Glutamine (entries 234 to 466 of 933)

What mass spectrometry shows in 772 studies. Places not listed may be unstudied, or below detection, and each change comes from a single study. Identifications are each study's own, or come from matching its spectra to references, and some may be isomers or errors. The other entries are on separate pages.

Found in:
* CML cell lines (Homo sapiens); 1 study
* Ewing sarcoma cell lines (Homo sapiens); 1 study
* T-cell ALL cell lines (Homo sapiens); 1 study
* T-cell lymphoma cell lines (Homo sapiens); 1 study
* bile duct cancer cell lines (Homo sapiens); 1 study
* chondrosarcoma cell lines (Homo sapiens); 1 study
* colorectal cancer cell lines (Homo sapiens); 1 study
* endometrial cancer cell lines (Homo sapiens); 1 study
* esophageal cancer cell lines (Homo sapiens); 1 study
* giant cell tumor cells (Homo sapiens); 1 study
* other leukemia cell lines (Homo sapiens); 1 study
* NSCLC cell lines (Homo sapiens); 1 study
* small cell lung cancer cells (Homo sapiens); 1 study
* Burkitt lymphoma cell lines (Homo sapiens); 1 study
* diffuse large B-cell lymphoma cell lines (Homo sapiens); 1 study
* Hodgkin lymphoma cell lines (Homo sapiens); 1 study
* medulloblastoma cell lines (Homo sapiens); 1 study
* melanoma cell lines (Homo sapiens); 1 study
* mesothelioma cell lines (Homo sapiens); 1 study
* neuroblastoma cell lines (Homo sapiens); 1 study
* osteosarcoma cell lines (Homo sapiens); 1 study
* ovarian cancer cell lines (Homo sapiens); 1 study
* pancreatic cancer cell lines (Homo sapiens); 1 study
* skin fibroblasts (Homo sapiens); 1 study
* cord blood plasma (Homo sapiens); 1 study
* foreskin (Homo sapiens); 1 study
* HTR-8/SVneo cells (Homo sapiens); 1 study
* blood serum (Homo sapiens with Plasmodium falciparum); 1 study
* OVCAR-8 cells (Homo sapiens); 1 study
* NCI/ADR-RES cells (Homo sapiens); 1 study
* jejunum lumen (Homo sapiens); 1 study
* 8988T cells (Homo sapiens); 1 study
* melanoma xenograft tumor (Homo sapiens with Mus musculus); 1 study
* blood platelets (Homo sapiens); 1 study
* induced pluripotent stem cells (Homo sapiens); 1 study
* pluripotent stem cells (Homo sapiens); 1 study
* lung progenitor cells (Homo sapiens); 1 study
* HaCaT cells (Homo sapiens); 1 study
* induced neurons (Homo sapiens); 1 study
* HK-2 cells (Homo sapiens); 1 study
* 786-O cells (Homo sapiens); 1 study
* 786-M1A cells (Homo sapiens); 1 study
* 786-M2A cells (Homo sapiens); 1 study
* brain organoids (Homo sapiens); 1 study
* monocyte-derived macrophages (Homo sapiens); 1 study
* monocyte-derived macrophages (Homo sapiens with Leishmania donovani); 1 study
* midbrain organoids (Homo sapiens); 1 study
* intestinal lumen (Homo sapiens); 1 study
* neutrophils (Homo sapiens); 1 study
* thyroid (Homo sapiens); 1 study
* hPSC-derived Schwann cells (Homo sapiens); 1 study
* fallopian tube epithelial cells (Homo sapiens); 1 study
* ovarian cancer cells (Homo sapiens); 1 study
* BIN-67 cells (Homo sapiens); 1 study
* UOK262 cells (Homo sapiens); 1 study
* A549 cells (Homo sapiens with Rickettsia parkeri); 1 study
* kidney perfusate (Homo sapiens); 1 study
* amniotic fluid (Homo sapiens); 1 study
* inferior temporal gyrus (Homo sapiens); 1 study
* ICC21 cells (Homo sapiens); 1 study
* prostate tumor xenograft (Homo sapiens with Mus musculus); 1 study
* SGBS adipocytes (Homo sapiens); 1 study
* peripheral blood mononuclear cells (Homo sapiens); 1 study
* tumor-associated myeloid cells (Homo sapiens); 1 study
* colorectal cancer cells (Homo sapiens); 1 study
* esophagus (Homo sapiens); 1 study
* rectal tumor (Homo sapiens); 1 study
* KURAMOCHI cells (Homo sapiens); 1 study
* cortical organoids (Homo sapiens); 1 study
* CD8 CAR-T cells (Homo sapiens); 1 study
* feces (Homo sapiens with Campylobacter); 1 study
* primary tumor (Homo sapiens); 1 study
* metastatic tumor (Homo sapiens); 1 study
* tear fluid (Homo sapiens); 1 study
* glioblastoma cells (Homo sapiens); 1 study
* JHOC-5 cells (Homo sapiens); 1 study
* skin-derived cells (Homo sapiens); 1 study
* BT-474 cells (Homo sapiens); 1 study
* CAL-120 cells (Homo sapiens); 1 study
* HCC1806 cells (Homo sapiens); 1 study
* Hs 578T cells (Homo sapiens); 1 study
* SUM159PT cells (Homo sapiens); 1 study
* pulmonary artery smooth muscle cells (Homo sapiens); 1 study
* MDA-MB-453 cells (Homo sapiens); 1 study
* lymphoblastoid cells (Homo sapiens); 1 study
* iPSC-derived cardiomyocytes (Homo sapiens); 1 study
* lung tumor (Homo sapiens); 1 study
* T cells (Homo sapiens); 1 study
* MIA PaCa-2 cells (Homo sapiens); 1 study
* iPSC-derived microglia (Homo sapiens); 1 study
* red blood cells (Homo sapiens with Plasmodium falciparum); 1 study
* A375-VR cells (Homo sapiens); 1 study
* red blood cells (Homo sapiens with Babesia divergens); 1 study
* MCF10A cells (Homo sapiens); 1 study
* IMR-90 cells (Homo sapiens); 1 study
* H1299 cells (Homo sapiens); 1 study
* A-498 cells (Homo sapiens); 1 study
* UMRC-2 cells (Homo sapiens); 1 study
* UMRC-6 cells (Homo sapiens); 1 study
* clear cell renal cell carcinoma (Homo sapiens); 1 study
* kidney (Homo sapiens); 1 study
* right atrium (Homo sapiens); 1 study
* cerebral cortex (Homo sapiens); 1 study
* lymphoblastoid cell lines (Homo sapiens); 1 study
* neural progenitor cells (Homo sapiens); 1 study
* iPSC-derived neural progenitor cells (Homo sapiens); 1 study
* iPSC-derived forebrain neurons (Homo sapiens); 1 study
* iPSC-derived forebrain excitatory neurons (Homo sapiens); 1 study
* 143B cells (Homo sapiens); 1 study
* 143B cells (Homo sapiens with Saccharomyces cerevisiae); 1 study
* NALM-6 cells (Homo sapiens); 1 study
* REH cells (Homo sapiens); 1 study
* MDS-L cells (Homo sapiens); 1 study
* SEM cells from CNS (Homo sapiens); 1 study
* glioma stem cells (Homo sapiens); 1 study
* shoot (Hordeum vulgare); 1 study
* plant tissue (Hypericum longistylum); 1 study
* whole insects (Insecta); 1 study
* plant tissue (Kadsura longipedunculata); 1 study
* lettuce (Lactuca sativa); 1 study
* edible part (Lactuca sativa); 1 study
* seed (Lens culinaris); 1 study
* whole plant (Leonurus japonicus); 1 study
* plant tissue (Lycium chinense); 1 study
* plant tissue (Lygodium japonicum); 1 study
* liver (Macaca fascicularis); 1 study
* blood serum (Macaca fascicularis); 1 study
* hepatic portal vein serum (Macaca fascicularis); 1 study
* blood plasma (Macaca mulatta); 1 study
* plant tissue (Manihot esculenta); 1 study
* several tissues (Marchantia polymorpha); 1 study
* pupa (Megachile rotundata); 1 study
* gut (Mesocricetus auratus); 1 study
* liver (Mesocricetus auratus); 1 study
* brain (Mesocricetus auratus); 1 study
* cecal contents (Mesocricetus auratus); 1 study
* juvenile (Metacarcinus magister); 1 study
* blood plasma (Mirounga angustirostris); 1 study
* gut (Mus musculus); 1 study
* mesenteric lymph node (Mus musculus); 1 study
* footpad (Mus musculus with Leishmania major); 1 study
* eye organoids (Mus musculus); 1 study
* pancreatic islets (Mus musculus); 1 study
* ileal contents (Mus musculus); 1 study
* aorta (Mus musculus); 1 study
* pulmonary artery (Mus musculus); 1 study
* duodenum content (Mus musculus); 1 study
* small intestinal content (Mus musculus); 1 study
* placenta (Mus musculus); 1 study
* natural killer cells (Mus musculus); 1 study
* epididymal white adipose tissue (Mus musculus); 1 study
* pre-B cells (Mus musculus); 1 study
* lung fibroblasts (Mus musculus); 1 study
* hindbrain (Mus musculus); 1 study
* YA95 lymphoma cells (Mus musculus); 1 study
* AGY571 cells (Mus musculus); 1 study
* induced pluripotent stem cells (Mus musculus); 1 study
* embryonic stem cells (Mus musculus); 1 study
* feces (Mus musculus with Bacteroides acidifaciens); 1 study
* feces (Mus musculus with Clostridia); 1 study
* feces (Mus musculus with Escherichia coli); 1 study
* RAW264.7 cells (Mus musculus with murine norovirus 1); 1 study
* heart left ventricle (Mus musculus); 1 study
* cecal contents (Mus musculus with Clostridioides difficile); 1 study
* cortical astrocytes (Mus musculus); 1 study
* blood serum (Mus musculus with Pseudomonas aeruginosa); 1 study
* C2C12 myoblasts (Mus musculus); 1 study
* kidney cortex (Mus musculus); 1 study
* anterior cortex (Mus musculus); 1 study
* soft tissue sarcoma (Mus musculus); 1 study
* intestinal organoids (Mus musculus); 1 study
* cecal contents (Mus musculus with Bacteroides thetaiotaomicron with Clostridium sporogenes with Escherichia coli); 1 study
* cecal contents (Mus musculus with Bacteroides thetaiotaomicron with Clostridium sporogenes with Escherichia coli with Clostridioides difficile); 1 study
* cecal contents (Mus musculus with Bacteroides thetaiotaomicron); 1 study
* cecal contents (Mus musculus with Anaerostipes sp.); 1 study
* cecal contents (Mus musculus with Citrobacter portucalensis); 1 study
* feces (Mus musculus with Bacteroides thetaiotaomicron with Collinsella aerofaciens with Eubacterium rectale with Parabacteroides distasonis with Edwardsiella tarda); 1 study
* feces (Mus musculus with Bacteroides thetaiotaomicron with Collinsella aerofaciens with Eubacterium rectale with Parabacteroides distasonis with Edwardsiella tarda with Clostridium sporogenes); 1 study
* feces (Mus musculus with Bacteroides thetaiotaomicron); 1 study
* feces (Mus musculus with Anaerostipes sp.); 1 study
* feces (Mus musculus with Citrobacter portucalensis); 1 study
* blood serum (Mus musculus with Bacteroides thetaiotaomicron with Collinsella aerofaciens with Eubacterium rectale with Parabacteroides distasonis with Edwardsiella tarda); 1 study
* blood serum (Mus musculus with Bacteroides thetaiotaomicron with Collinsella aerofaciens with Eubacterium rectale with Parabacteroides distasonis with Edwardsiella tarda with Clostridium sporogenes); 1 study
* blood serum (Mus musculus with Bacteroides thetaiotaomicron); 1 study
* blood serum (Mus musculus with Clostridium sporogenes); 1 study
* blood serum (Mus musculus with Anaerostipes sp.); 1 study
* blood serum (Mus musculus with Citrobacter portucalensis); 1 study
* urine (Mus musculus with Bacteroides thetaiotaomicron with Collinsella aerofaciens with Eubacterium rectale with Parabacteroides distasonis with Edwardsiella tarda); 1 study
* urine (Mus musculus with Bacteroides thetaiotaomicron with Collinsella aerofaciens with Eubacterium rectale with Parabacteroides distasonis with Edwardsiella tarda with Clostridium sporogenes); 1 study
* urine (Mus musculus with Bacteroides thetaiotaomicron); 1 study
* urine (Mus musculus with Anaerostipes sp.); 1 study
* urine (Mus musculus with Citrobacter portucalensis); 1 study
* blood plasma (Mus musculus with Plasmodium chabaudi); 1 study
* podocytes (Mus musculus); 1 study
* retinal pigment epithelium (Mus musculus); 1 study
* macrophages (Mus musculus); 1 study
* macrophages (Mus musculus with Homo sapiens); 1 study
* peritoneal macrophages (Mus musculus with Homo sapiens); 1 study
* stress erythroid progenitors (Mus musculus); 1 study
* duodenum (Mus musculus); 1 study
* skeletal muscle (tibialis anterior) (Mus musculus); 1 study
* skeletal muscle (upper arm) (Mus musculus); 1 study
* 4T1 cells (Mus musculus); 1 study
* cecum (Mus musculus with Escherichia coli); 1 study
* hematopoietic stem and progenitor cells (Mus musculus); 1 study
* tumor-infiltrating neutrophils (Mus musculus); 1 study
* cecum (Mus musculus with microbial community); 1 study
* intestinal epithelial cells (Mus musculus); 1 study
* Fh1fl/fl cells (Mus musculus); 1 study
* Fh1-/- cells (Mus musculus); 1 study
* kidney epithelial cells (Mus musculus); 1 study
* subcutaneous adipose tissue (Mus musculus); 1 study
* mesenchymal stem cells (Mus musculus); 1 study
* spleen B cells (Mus musculus); 1 study
* hypothalamus neurons (Mus musculus); 1 study
* lung airways (Mus musculus); 1 study
* tumor-associated myeloid cells (Mus musculus); 1 study
* spleen and lymph node CD8+ T cells (Mus musculus); 1 study
* cecal contents (Mus musculus with Eggerthella lenta); 1 study
* large intestine contents (Mus musculus); 1 study
* large intestine contents (Mus musculus with Eggerthella lenta); 1 study
* small intestine contents (Mus musculus with Eggerthella lenta); 1 study
* dorsal vagal complex (Mus musculus); 1 study
* choroid plexus (Mus musculus); 1 study
* peripheral blood mononuclear cells (Mus musculus); 1 study
* spleen macrophages (Mus musculus); 1 study
* liver macrophages (Mus musculus); 1 study
* dorsal root ganglion (Mus musculus); 1 study
* cultured kidney cells (Mus musculus); 1 study
* fetal brain (Mus musculus); 1 study
* fetal heart (Mus musculus); 1 study
* fetal liver (Mus musculus); 1 study
* HY19636 cells (Mus musculus); 1 study